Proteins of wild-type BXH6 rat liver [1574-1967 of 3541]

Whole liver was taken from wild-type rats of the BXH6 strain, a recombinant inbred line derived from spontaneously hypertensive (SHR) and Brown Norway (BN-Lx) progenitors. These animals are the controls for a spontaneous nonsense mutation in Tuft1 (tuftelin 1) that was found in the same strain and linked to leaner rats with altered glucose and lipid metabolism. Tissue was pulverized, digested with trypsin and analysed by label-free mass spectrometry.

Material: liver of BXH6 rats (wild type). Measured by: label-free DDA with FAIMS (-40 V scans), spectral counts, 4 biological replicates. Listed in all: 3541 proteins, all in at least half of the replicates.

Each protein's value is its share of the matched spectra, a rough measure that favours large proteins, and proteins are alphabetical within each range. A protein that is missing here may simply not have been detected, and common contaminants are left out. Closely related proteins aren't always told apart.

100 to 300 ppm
Abhd1 (Protein ABHD1); Acat2 (Acetyl-CoA acetyltransferase, cytosolic); Acot4 (Acyl-CoA thioesterase 4); Acot8 (Acyl-coenzyme A thioesterase 8); Acta1 (Actin, alpha skeletal muscle); Acyp1 (acylphosphatase); Add3 (Gamma-adducin); Adh6 (Alcohol dehydrogenase 6); Aga (N(4)-(Beta-N-acetylglucosaminyl)-L-asparaginase); Agfg1 (Arf-GAP domain and FG repeat-containing protein 1); Agpat3 (1-acylglycerol-3-phosphate O-acyltransferase 3 (Predicted), isoform CRA_b); Ahcyl1 (S-adenosylhomocysteine hydrolase-like protein 1); Ahsg (Alpha-2-HS-glycoprotein); Aimp2 (Aminoacyl tRNA synthase complex-interacting multifunctional protein 2); Aip (AH receptor-interacting protein); Ak3 (GTP:AMP phosphotransferase AK3, mitochondrial); Akap5 (A-kinase anchor protein 5); Aldh1a3 (Retinaldehyde dehydrogenase 3); Alg5 (Dolichyl-phosphate beta-glucosyltransferase); Ank1 (Ankyrin 1); Ano10 (Anoctamin); Anxa7 (Annexin); Ap1m1 (AP-1 complex subunit mu-1); Apmap (Adipocyte plasma membrane-associated protein); Arfgef1 (Brefeldin A-inhibited guanine nucleotide-exchange protein 1); Arhgdib (Rho GDP dissociation inhibitor beta).
Arhgef12 (Rho guanine nucleotide exchange factor 12); Armc1 (Armadillo repeat-containing protein 1); Arpc5 (Actin-related protein 2/3 complex subunit 5); Arpc5l (Actin-related protein 2/3 complex subunit 5-like protein); Ascc1 (Activating signal cointegrator 1 complex subunit 1); Asgr1 (Asialoglycoprotein receptor 1); Atad1 (Outer mitochondrial transmembrane helix translocase); Atox1 (Copper transport protein ATOX1); Atp2b1 (Plasma membrane calcium-transporting ATPase 1); Atp6v1c1 (V-type proton ATPase subunit C 1); Atpaf2 (ATP synthase mitochondrial F1 complex assembly factor 2); Atxn10 (Ataxin-10); Bclaf1 (Mitochondrial fission regulator 2); Bnip1 (Vesicle transport protein SEC20); Bola1 (BolA-like protein 1); Bpgm (Phosphoglycerate mutase); C5h1orf50 (Similar to human chromosome 1 open reading frame 50); Ca1 (Carbonic anhydrase 1); Ca2 (Carbonic anhydrase 2); Capg (Macrophage-capping protein); Capn1 (Calpain-1 catalytic subunit); Cavin1 (Caveolae-associated protein 1); Ccar2 (Cell cycle and apoptosis regulator 2); Cdc123 (Translation initiation factor eIF2 assembly protein); Cdk5rap3 (CDK5 regulatory subunit-associated protein 3); Cenpv (Centromere protein V).
Cers2 (Ceramide synthase 2); Cfl2 (Cofilin 2, muscle (Predicted), isoform CRA_b); Chmp4b (Charged multivesicular body protein 4B); Chordc1 (Cysteine and histidine-rich domain-containing protein 1); Ciao3 (Cytosolic iron-sulfur assembly component 3); Ckb (Creatine kinase B-type); Clu (Clusterin); Clybl (Citramalyl-CoA lyase, mitochondrial); Cnp (2',3'-cyclic-nucleotide 3'-phosphodiesterase); Cobl (Protein cordon-bleu); Cog6 (Conserved oligomeric Golgi complex subunit 6); Col18a1 (Collagen alpha-1(XVIII) chain); Col4a2 (Collagen type IV alpha 2 chain); Commd9 (COMM domain containing 9); Cope (Coatomer subunit epsilon); Cops5 (COP9 signalosome complex subunit 5); Creld1 (Protein disulfide isomerase Creld1); Creld2 (Protein disulfide isomerase Creld2); Crip2 (Cysteine-rich protein 2); Crp (C-reactive protein); Cryl1 (Lambda-crystallin homolog); Csnk1a1 (Casein kinase I isoform alpha); Ctbp1 (C-terminal-binding protein 1); Ctbs (Di-N-acetylchitobiase); Cxadr (Coxsackievirus and adenovirus receptor homolog); Cyc1 (Cytochrome c-1).
Cyp2c13 (Cytochrome P450 2C13, male-specific); Cyp4f6 (Cytochrome P450 4F6); Cyrib (Similar to 0910001A06Rik protein (Predicted), isoform CRA_b); D2hgdh (D-2-hydroxyglutarate dehydrogenase, mitochondrial); Dcaf8 (DDB1- and CUL4-associated factor 8); Dctn2 (Dynactin subunit 2); Dcun1d1 (DCN1-like protein); Denr (Density-regulated protein); Depdc7 (DEP domain-containing protein 7); Deptor (DEP domain containing MTOR-interacting protein); Des (Desmin); Dguok (Deoxyguanosine kinase); Dhcr24 (Delta(24)-sterol reductase); Dhrs4 (Dehydrogenase/reductase SDR family member 4); Dnajc11 (DnaJ homolog subfamily C member 11); Drg2 (Developmentally regulated GTP binding protein 2); Dtd1 (D-aminoacyl-tRNA deacylase); Dysf (Dysferlin); Ehd4 (EH-domain containing 4); Ei24 (Etoposide-induced protein 2.4 homolog); Eif2ak2 (Interferon-induced, double-stranded RNA-activated protein kinase); Eif2b5 (Translation initiation factor eIF2B subunit epsilon); Eif3d (Eukaryotic translation initiation factor 3 subunit D); Eif3k (Eukaryotic translation initiation factor 3 subunit K); Eif3m (Eukaryotic translation initiation factor 3 subunit M); Eif4b (Eukaryotic translation initiation factor 4B).
Elovl5 (Very long chain fatty acid elongase 5); Emc3 (ER membrane protein complex subunit 3); Epb42 (Protein 4.2); Ermp1 (Endoplasmic reticulum metallopeptidase 1); Ero1a (ERO1-like protein alpha); Esd (S-formylglutathione hydrolase); F10 (Coagulation factor X); F11 (Coagulation factor XI); F12 (Coagulation factor XII); F9 (Coagulation factor IX); Fabp5 (Fatty acid-binding protein 5); Fads1 (Acyl-CoA (8-3)-desaturase); Fads2 (Acyl-CoA 6-desaturase); Fam114a2 (Family with sequence similarity 114, member A2); Fam98a (Protein FAM98A); Fam98b (Family with sequence similarity 98, member B); Fbln1 (Fibulin-1); Fbxo4 (F-box only protein 4); Fbxo6 (F-box only protein 6); Fcgr2 (Low affinity immunoglobulin gamma Fc region receptor II); Fxr1 (RNA-binding protein FXR1); G3bp1 (Ras GTPase-activating protein-binding protein 1); G3bp2 (G3BP stress granule assembly factor 2); Gale (UDP-glucose 4-epimerase); Galnt2 (Polypeptide N-acetylgalactosaminyltransferase); Ganc (Glucosidase, alpha).
Gatad2a (GATA zinc finger domain containing 2A); Gba1 (Glucosylceramidase); Gbp2 (Guanylate-binding protein 2); Gbp7 (RCG28487); Get3 (ATPase Get3); Glyctk (Glycerate kinase); Gmpr2 (GMP reductase); Golim4 (Golgi integral membrane protein 4); Golm1 (Golgi membrane protein 1); Gps1 (COP9 signalosome complex subunit 1); Gsr (Glutathione reductase); Gstp1 (Glutathione S-transferase P); Gstt2 (Glutathione S-transferase theta-2); Gucy1a1 (Guanylate cyclase soluble subunit alpha-1); Gusb (Beta-glucuronidase); H1-5 (Histone H1.5); Hax1 (HCLS1-associated protein X-1); Hcfc1 (Host cell factor 1); Hcls1 (Hematopoietic lineage cell-specific protein); Hdgf (Hepatoma-derived growth factor); Hectd1 (E3 ubiquitin-protein ligase); Hgs (Hepatocyte growth factor-regulated tyrosine kinase substrate); Hk1 (Hexokinase-1); Hpgds (Hematopoietic prostaglandin D synthase); Hpn (Serine protease hepsin); Hsd17b2 (Estradiol 17-beta-dehydrogenase 2).
Hsd3b5 (NADPH-dependent 3-keto-steroid reductase Hsd3b5); Hspa14 (Heat shock 70 kDa protein 14); Hspa1b (Heat shock 70 kDa protein 1B); Htatsf1 (17S U2 SnRNP complex component HTATSF1); Hykk (Hydroxylysine kinase); Idh3a (Isocitrate dehydrogenase [NAD] subunit alpha, mitochondrial); Ido2 (Indoleamine 2,3-dioxygenase 2); Igfals (Insulin-like growth factor-binding protein complex acid labile subunit); Ipo9 (Importin 9); Iqsec1 (IQ motif and SEC7 domain-containing protein 1); Iscu (Iron-sulfur cluster assembly enzyme ISCU); Itpr2 (Inositol 1,4,5-trisphosphate-gated calcium channel ITPR2); Iyd (Iodotyrosine deiodinase 1); Klc4 (Kinesin light chain 4); Kng1 (Kininogen-1); Kpna2l1 (Importin subunit alpha-1); L3hypdh (trans-L-3-hydroxyproline dehydratase); Lamtor1 (Ragulator complex protein LAMTOR1); Lancl1 (Glutathione S-transferase LANCL1); Larp4 (La ribonucleoprotein 4); Larp7 (La-related protein 7); Lgals9 (Galectin-9); Lhpp (Phospholysine phosphohistidine inorganic pyrophosphate phosphatase); Lims2 (LIM and senescent cell antigen-like-containing domain protein); LOC120093108 (Dehydrogenase/reductase SDR family member 7-like); Lsm8 (U6 snRNA-associated Sm-like protein LSm8).
Magt1 (Dolichyl-diphosphooligosaccharide--protein glycosyltransferase subunit MAGT1); Man2b1 (Alpha-mannosidase); Map2k2 (Dual specificity mitogen-activated protein kinase kinase 2); Mapre1 (Microtubule-associated protein RP/EB family member 1); Mbl2 (Mannose-binding protein C); Mcat (Malonyl-CoA-acyl carrier protein transacylase); Mesd (LRP chaperone MESD); Mettl26 (Methyltransferase-like 26); Mfn1 (Mitofusin-1); Mlec (Malectin); Mob4 (MOB-like protein phocein); Mpi (Mannose-6-phosphate isomerase); Mri1 (Methylthioribose-1-phosphate isomerase); Mrpl39 (Mitochondrial ribosomal protein L39); Mrps31 (Small ribosomal subunit protein mS31); Mt-co2 (Cytochrome c oxidase subunit 2); Mtap (S-methyl-5'-thioadenosine phosphorylase); Mtx1 (Metaxin-1); Mtx2 (Metaxin 2); Myo1e (Unconventional myosin-Ie); Naa15 (N(alpha)-acetyltransferase 15, NatA auxiliary subunit); Nadsyn1 (Glutamine-dependent NAD(+) synthetase); Nags (N-acetylglutamate synthase); Nasp (Nuclear autoantigenic sperm protein); Ndufa8 (NADH dehydrogenase [ubiquinone] 1 alpha subcomplex subunit 8); Ndufc2 (NADH dehydrogenase [ubiquinone] 1 subunit C2).
Ndufs4 (NADH dehydrogenase [ubiquinone] iron-sulfur protein 4, mitochondrial); Ngly1 (Peptide-N(4)-(N-acetyl-beta-glucosaminyl)asparagine amidase); Nhlrc2 (NHL repeat containing 2); Nme3 (Nucleoside diphosphate kinase); Nmt1 (Glycylpeptide N-tetradecanoyltransferase 1); Nqo1 (NAD(P)H dehydrogenase [quinone] 1); Nsun2 (tRNA (cytosine(34)-C(5))-methyltransferase); Nub1 (Negative regulator of ubiquitin-like proteins 1); Nucb2 (Nucleobindin-2); Nudt21 (Cleavage and polyadenylation specificity factor subunit 5); Nudt5 (ADP-sugar pyrophosphatase); Nudt9 (ADP-ribose pyrophosphatase, mitochondrial); Nup98 (Nuclear pore complex protein Nup98-Nup96); Ogt (UDP-N-acetylglucosamine--peptide N-acetylglucosaminyltransferase 110 kDa subunit); Osbpl11 (Oxysterol-binding protein); Osbpl8 (Oxysterol-binding protein); Osbpl9 (Oxysterol-binding protein); Otub1 (Ubiquitin thioesterase OTUB1); Oxa1l (OXA1L, mitochondrial inner membrane protein); Oxr1 (Oxidation resistance protein 1); Oxsr1 (Serine/threonine-protein kinase OSR1); Paox (Polyamine oxidase); Park7 (Parkinson disease protein 7 homolog); Parp3 (Poly [ADP-ribose] polymerase); Pcna (Proliferating cell nuclear antigen); Pdap1 (28 kDa heat- and acid-stable phosphoprotein).
Pde12 (2',5'-phosphodiesterase 12); Pde2a (cGMP-dependent 3',5'-cyclic phosphodiesterase); Pdhx (Ac1164); Pdk2 ([Pyruvate dehydrogenase (acetyl-transferring)] kinase isozyme 2, mitochondrial); Pex16 (Peroxisomal membrane protein PEX16); Pex6 (Peroxisomal ATPase PEX6); Pgm2 (Phosphoglucomutase 2); Pgrmc2 (Membrane-associated progesterone receptor component 2); Phf11 (PHD finger protein 11); Phldb2 (Pleckstrin homology-like domain, family B, member 2); Pip4p1 (Type 1 phosphatidylinositol 4,5-bisphosphate 4-phosphatase); Pitpna (Phosphatidylinositol transfer protein alpha isoform); Pla2g12b (Similar to phospholipase A2, group XIIB, isoform CRA_c); Pld3 (5'-3' exonuclease PLD3); Pnkd (PNKD metallo-beta-lactamase domain containing); Pnn (Pinin); Pnpla8 (Calcium-independent phospholipase A2-gamma); Ppfibp2 (PPFIA binding protein 2); Ppp2r5a (Serine/threonine-protein phosphatase 2A 56 kDa regulatory subunit); Ppp6r1 (Protein phosphatase 6, regulatory subunit 1); Prelp (Prolargin); Prkaa2 (5'-AMP-activated protein kinase catalytic subunit alpha-2); Prkab1 (5'-AMP-activated protein kinase subunit beta-1); Prkra (Interferon-inducible double-stranded RNA-dependent protein kinase activator A); Psap (Prosaposin); Psma2 (Proteasome subunit alpha type-2).
Psmb2 (Proteasome subunit beta type-2); Psmb3 (Proteasome subunit beta type-3); Psmb4 (Proteasome subunit beta type-4); Psmb9 (Proteasome subunit beta type-9); Psmd13 (26S proteasome non-ATPase regulatory subunit 13); Psme4 (Proteasome activator complex subunit 4); Psph (Phosphoserine phosphatase); Ptbp3 (Polypyrimidine tract-binding protein 3); Ptgfrn (Prostaglandin F2 receptor negative regulator); Ptms (Parathymosin); Puf60 (Poly(U)-binding-splicing factor PUF60); Q00715 (Histone H2B type 1); Rab14 (Ras-related protein Rab-14); Rab21 (Ras-related protein Rab-21); Rab5b (small monomeric GTPase); Rab8a (Ras-related protein Rab-8A); Rabep1 (Rab GTPase-binding effector protein 1); Rac1 (Ras-related C3 botulinum toxin substrate 1); Raf1 (RAF proto-oncogene serine/threonine-protein kinase); Raly (RALY heterogeneous nuclear ribonucleoprotein); Rcc2 (Protein RCC2); rCG_39117 (NEDD8-activating enzyme E1 regulatory subunit); Rdh11 (NADP-retinol dehydrogenase); Rdh13 (Retinol dehydrogenase 13); RGD1309362 (Similar to interferon-inducible GTPase); Rmdn3 (Regulator of microtubule dynamics protein 3).
Rmnd1 (DUF155 domain-containing protein); Rnf114 (E3 ubiquitin-protein ligase RNF114); Rnmt (mRNA cap guanine-N(7) methyltransferase); Rpa1 (Replication protein A subunit); Rpl31l9 (Large ribosomal subunit protein eL31); Rpl37a (Large ribosomal subunit protein eL43); Rps14 (Small ribosomal subunit protein uS11); Rps15 (Small ribosomal subunit protein uS19); Rps23 (Small ribosomal subunit protein uS12); Rps26 (Small ribosomal subunit protein eS26); Rps29 (Small ribosomal subunit protein uS14); Rps7 (Small ribosomal subunit protein eS7); Rraga (Ras-related GTP-binding protein A); Rragc (Ras-related GTP-binding protein); Rras (Ras-related protein R-Ras); RT1-A1k (A1k); Rtn4ip1 (Reticulon 4 interacting protein 1); Rtraf (RNA transcription, translation and transport factor protein); Rufy1 (RUN and FYVE domain-containing protein 1); Rufy3 (Protein RUFY3); Safb (Scaffold attachment factor B1); Sart3 (Spliceosome associated factor 3, U4/U6 recycling protein); Scamp3 (Secretory carrier-associated membrane protein); Scarb2 (Lysosome membrane protein 2); Scfd1 (Sec1 family domain-containing protein 1); Scrib (Scribble planar cell polarity protein).
Sds (L-serine dehydratase/L-threonine deaminase); Serbp1 (SERPINE1 mRNA-binding protein 1); Serpina4 (Serpin family A member 4); Sf3a3 (Splicing factor 3a, subunit 3); Sgta (Small glutamine-rich tetratricopeptide repeat-containing protein alpha); Sirt2 (NAD-dependent protein deacetylase sirtuin-2); Sirt3 (Sirtuin 3); Slc25a11 (Mitochondrial 2-oxoglutarate/malate carrier protein); Slc25a20 (Mitochondrial carnitine/acylcarnitine carrier protein); Slc25a4 (ADP/ATP translocase 1); Slc30a1 (Proton-coupled zinc antiporter SLC30A1); Slc67a1 (Solute carrier family 22 member 18); Slk (STE20-like serine/threonine-protein kinase); Smarce1 (SWI/SNF-related matrix-associated actin-dependent regulator of chromatin subfamily E member 1); Smc3 (Structural maintenance of chromosomes protein 3); Snrpd3 (Small nuclear ribonucleoprotein Sm D3); Snx5 (Sorting nexin-5); Sod2 (Superoxide dismutase [Mn], mitochondrial); Spag9 (C-Jun-amino-terminal kinase-interacting protein 4); Spryd4 (SPRY domain-containing protein 4); Srsf7 (Serine/arginine-rich splicing factor 7); Ssr4 (Translocon-associated protein subunit delta); St3gal1 (CMP-N-acetylneuraminate-beta-galactosamide-alpha-2,3-sialyltransferase 1); Stbd1 (Starch-binding domain-containing protein 1); Stim1 (Stromal interaction molecule 1); Stk4 (non-specific serine/threonine protein kinase).
Stt3b (dolichyl-diphosphooligosaccharide--protein glycotransferase); Tapbp (TAP binding protein); Tardbp (TAR DNA-binding protein 43); Tbc1d13 (TBC1 domain family, member 13); Tbc1d15 (TBC1 domain family, member 15); Tbca (Tubulin-specific chaperone A); Thbs1 (Thrombospondin-1); Thtpa (Thiamine-triphosphatase); Timm10 (Mitochondrial import inner membrane translocase subunit Tim10); Timm13 (Mitochondrial import inner membrane translocase subunit Tim13); Timm9 (Mitochondrial import inner membrane translocase subunit Tim9); Tjp3 (Tight junction protein 3); Tmed5 (Transmembrane emp24 domain-containing protein 5); Tmed9 (Transmembrane emp24 domain-containing protein 9); Tmem214 (Transmembrane protein 214); Tmod3 (Tropomodulin 3); Tmpo (Lamina-associated polypeptide 2, isoform beta); Tnc (Tenascin); Tollip (Toll-interacting protein); Tor1a (Torsin-1A); Tor1aip2 (Torsin-1A-interacting protein 2); Trim21 (E3 ubiquitin-protein ligase TRIM21); Tsg101 (Tumor susceptibility gene 101 protein); Ttc36 (Tetratricopeptide repeat protein 36); Ttll12 (Tubulin tyrosine ligase like 12); Tubb2a (Tubulin beta-2A chain).
Twf1 (Twinfilin-1); Txnl1 (Thioredoxin-like protein 1); Tysnd1 (Peroxisomal leader peptide-processing protease); Ube2l3 (Ubiquitin-conjugating enzyme E2L 3); Ube2r2 (E2 ubiquitin-conjugating enzyme); Ufc1 (Ubiquitin-fold modifier-conjugating enzyme 1); Ufd1 (Ubiquitin recognition factor in ER-associated degradation protein 1); Ufm1 (Ubiquitin-fold modifier 1); Upp1 (Uridine phosphorylase); Usp8 (Ubiquitin carboxyl-terminal hydrolase 8); Utrn (Utrophin); Vac14 (Protein VAC14 homolog); Vps13c (Vacuolar protein sorting 13 homolog C); Vps25 (Vacuolar protein-sorting-associated protein 25); Vps36 (Vacuolar protein-sorting-associated protein 36); Vps51 (Vacuolar protein sorting-associated protein 51 homolog); Vta1 (Vacuolar protein sorting-associated protein VTA1 homolog); Vtn (Aa1018); Wars1 (Tryptophan--tRNA ligase, cytoplasmic); Wars2 (tryptophan--tRNA ligase); Wdr91 (WD repeat-containing protein 91); Xpnpep3 (Xaa-Pro aminopeptidase 3); Xrcc5 (X-ray repair cross complementing 5); Yars2 (Tyrosine--tRNA ligase, mitochondrial); Yme1l1 (ATP-dependent zinc metalloprotease YME1L1); Ywhab (14-3-3 protein beta/alpha).
Zc3hav1 (Zinc finger CCCH-type antiviral protein 1); Zpr1 (Zinc finger protein ZPR1); Zranb2 (Zinc finger Ran-binding domain-containing protein 2); Zyx (Zyxin).